## Snx33 (Sorting nexin-33) in Mus musculus

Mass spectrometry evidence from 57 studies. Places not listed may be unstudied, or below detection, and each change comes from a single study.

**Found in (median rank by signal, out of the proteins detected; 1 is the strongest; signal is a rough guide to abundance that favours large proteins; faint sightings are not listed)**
- mesangial cells [#1600 of 3500 (1 study)]
- glomeruli [#3100 of 9700 (1 study)]
- kidney glomerulus [#2900 of 8800 (1 study)]
- fibroblasts [#2800 of 7900 (1 study)]
- pancreas [#3300 of 7400 (2 studies, 3000 to 3500)]
- liver sinusoidal endothelial cells [#3100 of 6500 (1 study)]
- liver endothelial cells [#2500 of 4100 (1 study)]
- round spermatids [#3500 of 7000 (1 study)]
- liver [#3400 of 6200 (5 studies, 2300 to 6900)]
- spinal cord neural stem cells [#3300 of 5400 (1 study)]
- B16 cells [#3400 of 5600 (1 study)]
- podocytes [#3900 of 7400 (1 study)]
- spermatogonia [#3900 of 7300 (1 study)]
- astrocytes [#3800 of 6800 (2 studies, 3300 to 4200)]
- hypothalamus [#3800 of 6300 (1 study)]
- B16-F10 cells [#4100 of 7400 (1 study)]
- C2C12 cells [#4100 of 7200 (1 study)]
- striatum [#4200 of 7200 (2 studies, 2900 to 5600)]
- testis [#4700 of 8900 (2 studies, 3600 to 5900)]
- spermatocytes [#4300 of 7000 (1 study)]
- cortical astrocytes [#4100 of 6500 (1 study)]
- forearm bone [#4100 of 6400 (1 study)]
- subcutaneous adipose tissue [#4900 of 8700 (1 study)]
- thoracic aorta [#4700 of 7900 (1 study)]
- visceral adipose tissue [#5000 of 8700 (1 study)]
- lung [#4800 of 7900 (7 studies, 2400 to 5400)]
- spleen [#5000 of 8300 (1 study)]
- CD8+ T cells [#4800 of 7700 (2 studies, 4600 to 5100)]
- kidney [#5400 of 9400 (2 studies, 3800 to 7100)]
- embryonic fibroblasts [#5300 of 8500 (4 studies, 1800 to 5400)]
- forebrain [#5200 of 7600 (1 study)]
- brown adipose tissue [#5400 of 7900 (1 study)]
- hepatoma cells [#5600 of 8600 (1 study)]
- BV-2 cells [#5500 of 8100 (1 study)]
- cerebral cortex [#5900 of 8600 (1 study)]
- brain [#7200 of 11000 (1 study)]

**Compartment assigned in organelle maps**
- plasma membrane (UniProt gives cytoplasm and cytosol) [liver]

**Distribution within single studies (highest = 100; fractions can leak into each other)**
- mesangial cells 100, podocytes 13, glomerular endothelial cells 13
- fractions of 4T1 cells: small extracellular vesicles 100, blebbisomes 12, large extracellular vesicles 9

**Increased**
- 32 °C vs 37 °C, both in 350 mOsm/l medium, in quiescent primary lung fibroblasts from mice, grown to confluence in culture: 1.8-fold (n=2)

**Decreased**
- CD3/CD28 activation for 24 h vs non-stimulated, empty vector, in primary CD4+ T cells from mice transduced with an empty vector: 1.6-fold (n=4)
- DSS colitis day 80 vs healthy, in decellularized extracellular matrix of colon from mice: 1.9-fold (n=5)
- CRM12 C. rodentium-attached cells (6 dpi) vs uninfected, in EpCAM+ colonic epithelial cells sorted from distal colon of C57BL/6 mice: 1.4-fold (n=3)
- 4 weeks vs 1 week of age, in kidney of C57BL/6J mice: 1.9-fold (n=10)
- low arginine vs normal arginine medium, both with DMSO, in mouse MBEC4 brain microvascular endothelial cells: 2.1-fold (n=3)

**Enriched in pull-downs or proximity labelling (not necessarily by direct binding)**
- IFT140 pull-down vs GFP control pull-down, in wild-type embryos, in immunoprecipitates from E11.5 mouse embryos: 2-fold (n=6)
- TRF2 ChIP vs IgG ChIP, in ChIP pull-downs of crosslinked chromatin from mouse liver: quantified only in TRF2 ChIP (n=4)

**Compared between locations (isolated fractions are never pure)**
- cTECs vs mTECs, in Mus musculus: 1.5-fold lower (n=3)
- lung vs liver, ZT7, in Mus musculus nuclear extract: 2-fold higher (n=3)
- mesangial cells vs endothelial cells, in Mus musculus: 7.5-fold higher (n=5)

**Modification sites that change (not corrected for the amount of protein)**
- S169 phosphorylation (Q4VAA7): chronic insulin vs untreated, both insulin-stimulated, in mouse 3T3-L1 adipocytes differentiated in culture: 1.6-fold lower (n=4)